Title: Lipids of the near-term fetal sheep right ventricle (negative-mode LC-MS)

Right ventricle tissue from sheep fetuses at gestational day 142 was extracted with chloroform/methanol and profiled by normal-phase LC-MS in negative ion mode. This mode captures anionic phospholipids such as phosphatidylinositols, phosphatidylserines and cardiolipins, as well as phosphatidylethanolamines and other membrane lipids. Cardiolipin is a mitochondrial inner-membrane lipid, abundant in heart muscle.

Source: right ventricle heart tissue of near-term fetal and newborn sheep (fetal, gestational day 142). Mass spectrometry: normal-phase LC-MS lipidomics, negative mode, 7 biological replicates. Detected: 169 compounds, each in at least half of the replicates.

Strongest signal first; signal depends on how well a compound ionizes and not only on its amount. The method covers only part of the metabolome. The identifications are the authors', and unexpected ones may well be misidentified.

rank	metabolite
1	PC 16:0_18:1
2	PE P-16:0/20:4
3	PC 18:1_18:1
4	SM 18:1;O2/24:1
5	PC 18:0_18:1
6	PE P-16:0/18:1
7	PE 18:0_20:4
8	PE P-18:1/20:4
9	PC O-16:1/18:1
10	SM 18:1;O2/16:0
11	SM 20:1;O2/16:0
12	PE 18:0_18:1
13	PC 16:0_20:4
14	SM 42:2
15	PC 16:0_18:2
16	PE P-16:0/20:3
17	PE P-18:0/20:4
18	CL 18:0_18:0_18:1_20:2
19	PE P-18:1/20:3
20	PC O-16:1/20:4
21	PC 16:0_16:1
22	PG 16:0_18:1
23	PE P-18:1/18:1
24	PC 16:0_20:3
25	PE 18:0_20:3
26	PE P-18:0/18:1
27	SM 40:1
28	PE 16:1_18:0
29	PE P-16:0/22:6
30	PI 18:0_20:4
31	PI 18:0_20:3
32	PC O-16:1/20:3
33	PC 18:1_20:4
34	CL 18:1_18:1_18:1_18:2
35	PS 18:0_18:1
36	SM 20:1;O2/18:0
37	PE 18:1_20:4
38	LPC 16:0
39	PC 18:0_20:4
40	PI 18:0_18:1
41	SM 42:1
42	CL 18:1_18:1_18:1_18:1
43	PE P-18:0/20:3
44	PC 17:0_18:1
45	PC P-18:1/20:4
46	PE P-16:0/22:3
47	CL 16:1_18:1_18:1_18:1
48	SM 18:1;O2/18:1
49	PC P-18:0/16:0
50	PE 18:0_22:6
51	PC 16:0_17:1
52	PI 18:0_18:2
53	LPC 18:1
54	PC O-16:0/20:3
55	PC 18:1_18:2
56	PE P-18:1/22:6
57	PE 18:2_18:2
58	LPE P-16:0
59	PE P-16:0/22:5
60	PG 18:0_18:1
61	PE P-16:0/20:5
62	LPE 18:0
63	CL 16:1_18:1_18:1_20:1
64	PC O-16:1/22:4
65	PC 18:1_20:3
66	PC 18:0_20:3
67	PC 16:0_22:6
68	PE P-18:0/22:5
69	PC O-16:1/18:2
70	CL 16:1_18:1_18:1_18:2
71	PE P-18:1/22:5
72	SM 22:0;O2/20:3
73	CL 18:1_18:1_18:2_18:2
74	PE P-18:0/22:6
75	PC 16:0_18:3
76	SM 40:2
77	PS O-18:0/17:0
78	PI 16:0_18:1
79	PC 16:0_22:3
80	PC O-16:1/22:6
81	PC 14:0_16:0
82	PE 18:0_22:5
83	Cer 18:1;O2/24:1
84	PE P-18:1/20:5
85	PC 17:1_18:1
86	PC 18:1_20:1
87	SM 38:2
88	PC 16:0_20:5
89	LPC P-16:0
90	LPE 18:1
91	PC O-18:1/18:1
92	PE 18:0_20:5
93	PE 16:0_20:3
94	LPE 20:4
95	PE 18:0_22:4
96	PE P-16:0/16:0
97	PS P-18:1(1Z)_20:4
98	PE P-16:0/22:1
99	PS P-16:2(1Z)_22:5
100	PE 18:0_22:3
101	PE 16:1_18:1
102	PE 18:1_20:1
103	PE P-16:0/16:1
104	PE 17:1_18:1
105	SM 41:1
106	PC 18:3_18:3
107	LPE P-18:1
108	PC O-16:1/20:5
109	PC O-16:1/16:1
110	PE 18:1_18:2
111	LPC 18:0
112	PI 18:0_20:5
113	PS P-16:0/20:3
114	PE P-18:1/17:0
115	PE 17:0_18:1
116	PC O-16:0/22:4
117	SM 18:1;O2/16:1
118	Cer 18:1;O2/24:0
119	PC 18:0_22:5
120	PE 18:1_22:6
121	SM 34:0
122	PE P-16:0/18:3
123	PE 16:0_22:6
124	SM 41:2
125	PC P-18:1/16:1
126	PE 18:0_20:2
127	PS 18:1_18:1
128	Cer 18:1;O2/18:0
129	Cer 18:1;O2/16:0
130	PC O-16:1/18:3
131	PE 17:0_20:4
132	PI 16:0_20:3
133	PC O-18:1/20:4
134	PC 18:0_22:6
135	PE P-16:0/17:1
136	PC O-16:0/16:0
137	PG 18:1_18:1
138	CL 18:1_18:1_18:1_20:3
139	LPE P-18:0
140	LPE 16:0
141	SM 33:1
142	PC 18:1_22:6
143	SM 14:1;O2/18:1
144	PE O-16:0/18:1
145	PC 18:0_22:4
146	PS P-16:1(1Z)_22:5
147	PC 18:1_22:5
148	LPE 20:3
149	PC 18:1_20:5
150	PC 16:1_16:1
151	PS P-16:0/22:3
152	PI 16:0_20:4
153	PC O-18:0/20:4
154	PE 18:2_20:4
155	PS P-18:2(1Z)_20:4
156	PS O-20:0/20:4
157	PS P-16:0/22:4
158	CL 16:1_18:1_18:2_18:2
159	CL 18:1_18:1_18:2_18:3
160	PG 12:0_14:0
161	PS O-20:0/20:3
162	PI 18:1_20:4
163	PE 16:1_17:0
164	PE 17:1_17:1
165	LPC P-18:1
166	PI 18:0_18:3
167	PS P-20:1(1Z)_20:4
168	PS P-16:2(1Z)_22:6
169	PC 14:0_14:0

Besides the leading phosphatidylcholines, ethanolamine plasmalogens carrying arachidonate (PE P-16:0/20:4, PE P-18:1/20:4) and PE 18:0_20:4 are prominent, in keeping with the plasmalogen-rich membranes of heart muscle. Several tetra-acyl cardiolipins are detected, mostly built from oleate and linoleate.